## IGF2BP2 – Uncharacterized protein in Gallus gallus [A0A1D5PEJ0]

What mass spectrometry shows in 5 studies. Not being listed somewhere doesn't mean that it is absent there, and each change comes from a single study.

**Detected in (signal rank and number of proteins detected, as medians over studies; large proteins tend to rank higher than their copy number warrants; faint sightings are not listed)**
* liver: #1800 of 5300 (1 study)
* bursa of Fabricius (Gallus gallus with Reticuloendotheliosis virus): #2200 of 5600 (1 study)
* midbrain: #2500 of 5800 (1 study)
* brain: #4000 of 6300 (1 study)

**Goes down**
* day 15 vs day 1 of chondrogenic culture — chondrogenic micromass cultures from chicken embryonic limb bud chondroprogenitor cells — 4.7x (n=3)
* day 6 vs day 1 of chondrogenic culture — chondrogenic micromass cultures from chicken embryonic limb bud chondroprogenitor cells — 2x (n=3)